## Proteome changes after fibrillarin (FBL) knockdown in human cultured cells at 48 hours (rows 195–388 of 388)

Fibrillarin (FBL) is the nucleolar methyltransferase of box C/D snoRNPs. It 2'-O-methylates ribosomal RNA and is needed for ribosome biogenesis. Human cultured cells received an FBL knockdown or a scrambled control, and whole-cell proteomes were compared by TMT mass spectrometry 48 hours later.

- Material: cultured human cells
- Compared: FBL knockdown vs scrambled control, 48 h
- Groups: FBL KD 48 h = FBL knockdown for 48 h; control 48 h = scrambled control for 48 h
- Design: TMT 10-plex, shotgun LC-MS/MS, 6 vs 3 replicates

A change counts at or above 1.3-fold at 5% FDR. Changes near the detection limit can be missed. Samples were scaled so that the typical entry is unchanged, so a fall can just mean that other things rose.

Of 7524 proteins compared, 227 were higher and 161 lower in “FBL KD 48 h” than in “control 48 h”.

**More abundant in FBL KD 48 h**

| Gene | Protein name | Fold change | Replicates agreeing | q |
| --- | --- | --- | --- | --- |
| TPCN1 | Two pore channel protein 1 | 1.4× | 6/6 | 0.002 |
| PLCD3 | 1-phosphatidylinositol 4,5-bisphosphate phosphodiesterase delta-3 | 1.4× | 6/6 | 0.0009 |
| DNAJC7 | DnaJ homolog subfamily C member 7 | 1.4× | 6/6 | 0.0009 |
| ISCU | Iron-sulfur cluster assembly enzyme ISCU | 1.4× | 6/6 | 0.01 |
| IRGQ | Immunity-related GTPase family Q protein | 1.4× | 6/6 | 0.003 |
| TMEM63A | Mechanosensitive cation channel TMEM63A | 1.4× | 6/6 | 0.004 |
| PDZD8 | PDZ domain-containing protein 8 | 1.4× | 6/6 | 0.005 |
| CNTNAP3B | Contactin-associated protein-like 3B | 1.4× | 6/6 | 0.004 |
| PPL | Periplakin | 1.4× | 6/6 | 0.02 |
| PHLDA2 | Pleckstrin homology-like domain family A member 2 | 1.4× | 6/6 | 0.03 |
| AFF1 | AF4/FMR2 family member 1 | 1.4× | 6/6 | 0.05 |
| SERPINI1 | Neuroserpin | 1.4× | 6/6 | 0.02 |
| GOLGA4 | Golgin subfamily A member 4 | 1.4× | 6/6 | 0.0003 |
| CASP3 | Caspase-3 | 1.4× | 6/6 | 0.03 |
| IFT81 | Intraflagellar transport protein 81 homolog | 1.4× | 6/6 | 0.01 |
| SLC33A1 | Acetyl-coenzyme A transporter 1 | 1.4× | 6/6 | 0.01 |
| DNAJC10 | DnaJ homolog subfamily C member 10 | 1.4× | 6/6 | 0.0003 |
| CDYL | Chromodomain Y-like protein | 1.4× | 6/6 | 0.02 |
| LRRC8A | Volume-regulated anion channel subunit LRRC8A | 1.4× | 6/6 | 0.01 |
| KLHL5 | Kelch-like protein 5 | 1.4× | 6/6 | 0.004 |
| FEN1 | Flap endonuclease 1 | 1.4× | 6/6 | 0.002 |
| PUSL1 | tRNA pseudouridine synthase-like 1 | 1.4× | 6/6 | 0.002 |
| TLE3 | Transducin-like enhancer protein 3 | 1.4× | 6/6 | 0.002 |
| SRP14 | Signal recognition particle 14 kDa protein | 1.4× | 6/6 | 0.008 |
| VIPR1 | Vasoactive intestinal polypeptide receptor 1 | 1.4× | 6/6 | 0.02 |
| MYEF2 | Myelin expression factor 2 | 1.4× | 6/6 | 0.01 |
| PRKAR2A | cAMP-dependent protein kinase type II-alpha regulatory subunit | 1.4× | 6/6 | 0.003 |
| ATP7A | Copper-transporting ATPase 1 | 1.4× | 6/6 | 0.03 |
| DOCK5 | Dedicator of cytokinesis protein 5 | 1.4× | 6/6 | 0.0003 |
| SERPINB9 | Serpin B9 | 1.4× | 6/6 | 0.03 |
| LRRFIP1 | Leucine-rich repeat flightless-interacting protein 1 | 1.4× | 6/6 | 0.04 |
| EXTL2 | Exostosin-like 2 | 1.4× | 6/6 | 0.008 |
| PGM1 | Phosphoglucomutase-1 | 1.4× | 6/6 | 0.0006 |
| SPRY4 | Protein sprouty homolog 4 | 1.4× | 6/6 | 0.02 |
| ANXA11 | Annexin A11 | 1.4× | 6/6 | 0.005 |
| C8orf33 | UPF0488 protein C8orf33 | 1.4× | 6/6 | 0.002 |
| GPATCH4 | G patch domain-containing protein 4 | 1.4× | 6/6 | 0.002 |
| SFXN3 | Sideroflexin-3 | 1.4× | 6/6 | 0.0009 |
| CDCA8 | Borealin | 1.4× | 6/6 | 0.03 |
| HPCAL1 | Hippocalcin-like protein 1 | 1.4× | 6/6 | 0.0007 |
| LGMN | Legumain | 1.4× | 6/6 | 0.003 |
| LDAF1 | Lipid droplet assembly factor 1 | 1.4× | 6/6 | 0.04 |
| NT5E | 5'-nucleotidase | 1.4× | 6/6 | 0.001 |
| AHR | Aryl hydrocarbon receptor | 1.4× | 6/6 | 0.02 |
| EDRF1 | Erythroid differentiation-related factor 1 | 1.4× | 6/6 | 0.005 |
| LSR | Lipolysis-stimulated lipoprotein receptor | 1.4× | 6/6 | 0.007 |
| VTI1B | Vesicle transport through interaction with t-SNAREs homolog 1B | 1.4× | 6/6 | 0.006 |
| MED6 | Mediator of RNA polymerase II transcription subunit 6 | 1.4× | 6/6 | 0.01 |
| CBX1 | Chromobox protein homolog 1 | 1.4× | 6/6 | 0.001 |
| CDKN1B | Cyclin-dependent kinase inhibitor 1B | 1.4× | 6/6 | 0.04 |
| GBP3 | Guanylate-binding protein 3 | 1.4× | 6/6 | 0.004 |
| MTIF3 | Translation initiation factor IF-3, mitochondrial | 1.4× | 6/6 | 0.02 |
| POMK | Protein O-mannose kinase | 1.4× | 6/6 | 0.01 |
| BTN3A1 | Butyrophilin subfamily 3 member A1 | 1.4× | 6/6 | 0.007 |
| PEBP1 | Phosphatidylethanolamine-binding protein 1 | 1.4× | 6/6 | 0.0009 |
| PITHD1 | PITH domain-containing protein 1 | 1.4× | 6/6 | 0.001 |
| AKR1B1 | Aldo-keto reductase family 1 member B1 | 1.4× | 6/6 | 0.04 |
| ZGPAT | Zinc finger CCCH-type with G patch domain-containing protein | 1.4× | 6/6 | 0.03 |
| TRIM44 | Tripartite motif-containing protein 44 | 1.4× | 6/6 | 0.002 |
| BTN3A2 | Butyrophilin subfamily 3 member A2 | 1.4× | 6/6 | 0.002 |
| VSIR | V-type immunoglobulin domain-containing suppressor of T-cell activation | 1.4× | 6/6 | 0.02 |
| CCAR2 | Cell cycle and apoptosis regulator protein 2 | 1.4× | 6/6 | 0.0009 |
| UBN2 | Ubinuclein-2 | 1.4× | 6/6 | 0.03 |
| RBM19 | Probable RNA-binding protein 19 | 1.4× | 6/6 | 0.004 |
| SPIRE1 | Protein spire homolog 1 | 1.4× | 6/6 | 0.004 |
| PDAP1 | 28 kDa heat- and acid-stable phosphoprotein | 1.4× | 6/6 | 0.008 |
| PKHD1L1 | Fibrocystin-L | 1.4× | 6/6 | 0.01 |
| BTN3A3 | Butyrophilin subfamily 3 member A3 | 1.4× | 6/6 | 0.004 |
| GCC2 | GRIP and coiled-coil domain-containing protein 2 | 1.4× | 6/6 | 0.003 |
| GPALPP1 | GPALPP motifs-containing protein 1 | 1.4× | 6/6 | 0.04 |
| NUMB | Protein numb homolog | 1.4× | 6/6 | 0.007 |
| PGRMC2 | Membrane-associated progesterone receptor component 2 | 1.4× | 6/6 | 0.04 |
| PLXDC2 | Plexin domain-containing protein 2 | 1.4× | 6/6 | 0.03 |
| CEP43 | Centrosomal protein 43 | 1.4× | 6/6 | 0.04 |
| GPR39 | G-protein coupled receptor 39 | 1.4× | 6/6 | 0.02 |
| CIAO2A | Cytosolic iron-sulfur assembly component 2A | 1.4× | 6/6 | 0.007 |
| SRBD1 | S1 RNA-binding domain-containing protein 1 | 1.3× | 6/6 | 0.003 |
| MRI1 | Methylthioribose-1-phosphate isomerase | 1.3× | 6/6 | 0.002 |
| LASP1 | LIM and SH3 domain protein 1 | 1.3× | 6/6 | 0.001 |
| MCAT | Malonyl-CoA-acyl carrier protein transacylase, mitochondrial | 1.3× | 6/6 | 0.005 |
| FNDC3B | Fibronectin type III domain-containing protein 3B | 1.3× | 6/6 | 0.004 |
| GOLGB1 | Golgin subfamily B member 1 | 1.3× | 6/6 | 0.001 |
| CENPM | Centromere protein M | 1.3× | 6/6 | 0.002 |
| SNX16 | Sorting nexin-16 | 1.3× | 6/6 | 0.05 |
| SERPINH1 | Serpin H1 | 1.3× | 6/6 | 0.004 |
| TRIM38 | E3 ubiquitin-protein ligase TRIM38 | 1.3× | 6/6 | 0.01 |
| JADE2 | E3 ubiquitin-protein ligase Jade-2 | 1.3× | 6/6 | 0.009 |
| APBA3 | Amyloid-beta A4 precursor protein-binding family A member 3 | 1.3× | 6/6 | 0.02 |
| TLE1 | Transducin-like enhancer protein 1 | 1.3× | 6/6 | 0.02 |
| AP2M1 | AP-2 complex subunit mu | 1.3× | 6/6 | 0.0009 |
| STX5 | Syntaxin-5 | 1.3× | 6/6 | 0.01 |
| RALBP1 | RalA-binding protein 1 | 1.3× | 6/6 | 0.004 |
| ROR1 | Inactive tyrosine-protein kinase transmembrane receptor ROR1 | 1.3× | 6/6 | 0.03 |
| MINDY3 | Ubiquitin carboxyl-terminal hydrolase MINDY-3 | 1.3× | 6/6 | 0.006 |
| RASA1 | Ras GTPase-activating protein 1 | 1.3× | 6/6 | 0.004 |
| ASB6 | Ankyrin repeat and SOCS box protein 6 | 1.3× | 6/6 | 0.003 |
| OTUD7B | OTU domain-containing protein 7B | 1.3× | 6/6 | 0.003 |
| TOM1L2 | TOM1-like protein 2 | 1.3× | 6/6 | 0.03 |
| RFX5 | DNA-binding protein RFX5 | 1.3× | 6/6 | 0.03 |
| MYO9B | Unconventional myosin-IXb | 1.3× | 6/6 | 0.003 |
| FHIP1B | FHF complex subunit HOOK-interacting protein 1B | 1.3× | 6/6 | 0.02 |
| RBM4B | RNA-binding protein 4B | 1.3× | 6/6 | 0.005 |
| Q6ZSR9 | Uncharacterized protein FLJ45252 | 1.3× | 6/6 | 0.02 |
| MED26 | Mediator of RNA polymerase II transcription subunit 26 | 1.3× | 6/6 | 0.02 |
| SUPT4H1 | Transcription elongation factor SPT4 | 1.3× | 6/6 | 0.005 |
| CEP135 | Centrosomal protein of 135 kDa | 1.3× | 6/6 | 0.04 |
| ANXA8 | Annexin A8 | 1.3× | 6/6 | 0.03 |
| PCNT | Pericentrin | 1.3× | 6/6 | 0.003 |
| COLGALT1 | Procollagen galactosyltransferase 1 | 1.3× | 6/6 | 0.003 |
| MYO18A | Unconventional myosin-XVIIIa | 1.3× | 6/6 | 0.004 |
| GBP1 | Guanylate-binding protein 1 | 1.3× | 6/6 | 0.008 |
| TJAP1 | Tight junction-associated protein 1 | 1.3× | 6/6 | 0.006 |
| EIF4E2 | Eukaryotic translation initiation factor 4E type 2 | 1.3× | 6/6 | 0.006 |
| CALD1 | Caldesmon | 1.3× | 6/6 | 0.01 |
| USP28 | Ubiquitin carboxyl-terminal hydrolase 28 | 1.3× | 6/6 | 0.02 |
| STAMBPL1 | AMSH-like protease | 1.3× | 6/6 | 0.007 |
| ANO6 | Anoctamin-6 | 1.3× | 6/6 | 0.01 |
| GUF1 | Translation factor GUF1, mitochondrial | 1.3× | 6/6 | 0.002 |
| PLOD1 | Procollagen-lysine,2-oxoglutarate 5-dioxygenase 1 | 1.3× | 6/6 | 0.004 |
| GTF2E2 | Transcription initiation factor IIE subunit beta | 1.3× | 6/6 | 0.007 |
| WWP2 | NEDD4-like E3 ubiquitin-protein ligase WWP2 | 1.3× | 6/6 | 0.02 |
| IFRD1 | Interferon-related developmental regulator 1 | 1.3× | 6/6 | 0.003 |
| WHAMM | WASP homolog-associated protein with actin, membranes and microtubules | 1.3× | 6/6 | 0.01 |
| CARHSP1 | Calcium-regulated heat-stable protein 1 | 1.3× | 6/6 | 0.01 |
| PCTP | Phosphatidylcholine transfer protein | 1.3× | 6/6 | 0.004 |
| PURB | Transcriptional regulator protein Pur-beta | 1.3× | 6/6 | 0.002 |
| KIF16B | Kinesin-like protein KIF16B | 1.3× | 6/6 | 0.004 |
| TNKS1BP1 | 182 kDa tankyrase-1-binding protein | 1.3× | 6/6 | 0.002 |
| FBXO42 | F-box only protein 42 | 1.3× | 6/6 | 0.02 |
| COLGALT2 | Procollagen galactosyltransferase 2 | 1.3× | 6/6 | 0.003 |

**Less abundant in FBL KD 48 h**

| Gene | Protein | Fold change | Replicates agreeing | q |
| --- | --- | --- | --- | --- |
| PLOD2 | Procollagen-lysine,2-oxoglutarate 5-dioxygenase 2 | 1.4× | 6/6 | 0.009 |
| DHRS4 | Dehydrogenase/reductase SDR family member 4 | 1.4× | 6/6 | 0.05 |
| CNN3 | Calponin-3 | 1.4× | 6/6 | 0.003 |
| OAT | Ornithine aminotransferase, mitochondrial | 1.4× | 6/6 | 0.008 |
| CSRP2 | Cysteine and glycine-rich protein 2 | 1.4× | 6/6 | 0.0008 |
| NUDCD1 | NudC domain-containing protein 1 | 1.4× | 6/6 | 0.01 |
| PKN1 | Serine/threonine-protein kinase N1 | 1.4× | 6/6 | 0.009 |
| ZNF800 | Zinc finger protein 800 | 1.4× | 6/6 | 0.03 |
| BTBD10 | BTB/POZ domain-containing protein 10 | 1.4× | 6/6 | 0.03 |
| TEP1 | Telomerase protein component 1 | 1.4× | 6/6 | 0.03 |
| NOM1 | Nucleolar MIF4G domain-containing protein 1 | 1.4× | 6/6 | 0.02 |
| MAP3K20 | Mitogen-activated protein kinase kinase kinase 20 | 1.4× | 6/6 | 0.02 |
| MRM3 | rRNA methyltransferase 3, mitochondrial | 1.4× | 6/6 | 0.007 |
| RIOK3 | Serine/threonine-protein kinase RIO3 | 1.4× | 6/6 | 0.004 |
| CDC42EP1 | Cdc42 effector protein 1 | 1.4× | 6/6 | 0.007 |
| GHITM | Growth hormone-inducible transmembrane protein | 1.4× | 6/6 | 0.02 |
| TSN | Translin | 1.4× | 6/6 | 0.03 |
| ERI1 | 3'-5' exoribonuclease 1 | 1.4× | 6/6 | 0.01 |
| FAM111B | Serine protease FAM111B | 1.4× | 6/6 | 0.02 |
| NEGR1 | Neuronal growth regulator 1 | 1.4× | 6/6 | 0.03 |
| KHK | Ketohexokinase | 1.4× | 6/6 | 0.006 |
| STARD4 | StAR-related lipid transfer protein 4 | 1.4× | 6/6 | 0.04 |
| AASDHPPT | L-aminoadipate-semialdehyde dehydrogenase-phosphopantetheinyl transferase | 1.4× | 6/6 | 0.006 |
| ARMCX1 | Armadillo repeat-containing X-linked protein 1 | 1.4× | 6/6 | 0.001 |
| CARNMT1 | Carnosine N-methyltransferase | 1.3× | 6/6 | 0.02 |
| FPGS | Folylpolyglutamate synthase, mitochondrial | 1.3× | 6/6 | 0.01 |
| VPS29 | Vacuolar protein sorting-associated protein 29 | 1.3× | 6/6 | 0.04 |
| RNF10 | E3 ubiquitin-protein ligase RNF10 | 1.3× | 6/6 | 0.007 |
| ZBTB10 | Zinc finger and BTB domain-containing protein 10 | 1.3× | 6/6 | 0.01 |
| FHL1 | Four and a half LIM domains protein 1 | 1.3× | 6/6 | 0.02 |
| MTDH | Protein LYRIC | 1.3× | 6/6 | 0.002 |
| CA2 | Carbonic anhydrase 2 | 1.3× | 6/6 | 0.01 |
| CORO7 | Coronin-7 | 1.3× | 6/6 | 0.007 |
| ETS1 | Protein C-ets-1 | 1.3× | 6/6 | 0.03 |
| NENF | Neudesin | 1.3× | 6/6 | 0.03 |
| UAP1 | UDP-N-acetylhexosamine pyrophosphorylase | 1.3× | 6/6 | 0.01 |
| REEP6 | Receptor expression-enhancing protein 6 | 1.3× | 6/6 | 0.02 |
| PTDSS1 | Phosphatidylserine synthase 1 | 1.3× | 6/6 | 0.004 |
| GRAMD4 | GRAM domain-containing protein 4 | 1.3× | 6/6 | 0.01 |
| FKBP9 | Peptidyl-prolyl cis-trans isomerase FKBP9 | 1.3× | 6/6 | 0.0008 |
| DIAPH2 | Protein diaphanous homolog 2 | 1.3× | 6/6 | 0.002 |
| HMGCL | Hydroxymethylglutaryl-CoA lyase, mitochondrial | 1.3× | 6/6 | 0.002 |
| STAU1 | Double-stranded RNA-binding protein Staufen homolog 1 | 1.3× | 6/6 | 0.01 |
| DDX28 | Probable ATP-dependent RNA helicase DDX28 | 1.3× | 6/6 | 0.02 |
| CEP170B | Centrosomal protein of 170 kDa protein B | 1.3× | 6/6 | 0.005 |
| KLHL25 | Kelch-like protein 25 | 1.3× | 6/6 | 0.009 |
| FASN | Fatty acid synthase | 1.3× | 6/6 | 0.007 |
| PSMD2 | 26S proteasome non-ATPase regulatory subunit 2 | 1.3× | 6/6 | 0.007 |
| RBPJ | Recombining binding protein suppressor of hairless | 1.3× | 6/6 | 0.004 |
| MOCOS | Molybdenum cofactor sulfurase | 1.3× | 6/6 | 0.008 |
| CD2AP | CD2-associated protein | 1.3× | 6/6 | 0.008 |
| ALDH1A3 | Retinaldehyde dehydrogenase 3 | 1.3× | 6/6 | 0.0009 |
| MBOAT2 | Membrane-bound glycerophospholipid O-acyltransferase 2 | 1.3× | 6/6 | 0.03 |
| KLHDC2 | Kelch domain-containing protein 2 | 1.3× | 6/6 | 0.009 |
| FADS3 | Fatty acid desaturase 3 | 1.3× | 6/6 | 0.003 |
| APPL1 | DCC-interacting protein 13-alpha | 1.3× | 6/6 | 0.003 |
| TYSND1 | Peroxisomal leader peptide-processing protease | 1.3× | 6/6 | 0.04 |
| CRAT | Carnitine O-acetyltransferase | 1.3× | 6/6 | 0.02 |
| URB2 | Unhealthy ribosome biogenesis protein 2 homolog | 1.3× | 6/6 | 0.005 |
| LLGL1 | Lethal(2) giant larvae protein homolog 1 | 1.3× | 6/6 | 0.04 |
| ORMDL1 | ORM1-like protein 1 | 1.3× | 6/6 | 0.04 |
| VPS13A | Intermembrane lipid transfer protein VPS13A | 1.3× | 6/6 | 0.004 |
| TMEM53 | Transmembrane protein 53 | 1.3× | 6/6 | 0.01 |
| SRM | Spermidine synthase | 1.3× | 6/6 | 0.006 |